== Cathepsin B-like cysteine proteinase 5 (cpr-5) in Caenorhabditis elegans ==

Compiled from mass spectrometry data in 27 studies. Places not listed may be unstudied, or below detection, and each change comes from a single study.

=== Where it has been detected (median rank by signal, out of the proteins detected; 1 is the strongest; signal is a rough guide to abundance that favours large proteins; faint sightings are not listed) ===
• gravid adult — rank 420 of 3400 (1 study)
• L4 larva — rank 490 of 3800 (2 studies, 350 to 630)
• larva — rank 520 of 3300 (1 study)
• intestine — rank 510 of 2100 (1 study)
• adult worm — rank 640 of 2100 (1 study)
• whole body — rank 1100 of 4900 (8 studies, middle half 640 to 1500)
• whole animal — rank 1100 of 4700 (4 studies, 440 to 1200)
• whole organism — rank 1200 of 4500 (5 studies, 770 to 1900)
• gonad — rank 1100 of 2500 (1 study)
• young adult — rank 2300 of 4900 (3 studies, 580 to 2300)

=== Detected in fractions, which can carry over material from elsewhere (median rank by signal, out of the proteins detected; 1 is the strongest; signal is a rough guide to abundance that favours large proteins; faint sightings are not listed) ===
• larva, soluble fraction — rank 180 of 790 (1 study)
• L4 larva, mitochondria — rank 1100 of 5900 (1 study)

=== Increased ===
• L3 larvae (exiting dauer) vs dauer larvae [whole daf-2(e1370) mutant Caenorhabditis elegans larvae]: quantified only in L3 larva (n=3)

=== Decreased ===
• adult day 10 vs adult day 1 [single whole adult Caenorhabditis elegans worms]: 4.8× (n=10)
• adult day 5 vs adult day 1 [single whole adult Caenorhabditis elegans worms]: 5.4× (n=11)
• mobility class C vs mobility class A [single whole aged Caenorhabditis elegans worms]: quantified only in Class A (n=10)
• mobility class C vs mobility class B [single whole aged Caenorhabditis elegans worms]: quantified only in Class B (n=10)
• ufd-3 mutant vs wild type [whole Caenorhabditis elegans worms]: 3.7× (n=3)
• day 5 vs day 1 of adulthood, wild type [whole adult C. elegans worms]: 3.4× (n=4)
• day 15 vs day 1 of adulthood, wild type [whole adult C. elegans worms]: 3.7× (n=4)
• tif-1A RNAi vs control RNAi at adult day 12 [whole adult Caenorhabditis elegans worms fed E. coli HT115]: 2.3× (n=5)
• metformin (100 mM) vs untreated, in wild-type worms [whole wild-type Caenorhabditis elegans worms grown on E. coli]: 1.8× (n=3)
• cisplatin (300 ug/ml, 6 h) vs untreated [1-day-old adult Caenorhabditis elegans wild-type worms]: 1.6× (n=4)
• cisplatin (300 ug/ml, 6 h) vs untreated, in sek-1 mutants [1-day-old adult Caenorhabditis elegans sek-1 mutant worms]: 2.1× (n=4)

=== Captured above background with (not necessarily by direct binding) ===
• Myc-tagged PID-4 pull-down vs wild-type untagged control pull-down [anti-Myc pull-downs from Caenorhabditis elegans animals]: 2.6× (n=4)

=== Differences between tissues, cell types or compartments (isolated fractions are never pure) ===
• gonad vs intestine, single-worm tissue [Caenorhabditis elegans]: 3.8× lower (n=6)
• gonad vs intestine, tissue pooled from five worms [Caenorhabditis elegans]: 7.1× lower (n=4)
• gonad vs intestine [Caenorhabditis elegans]: 5.1× lower (n=3)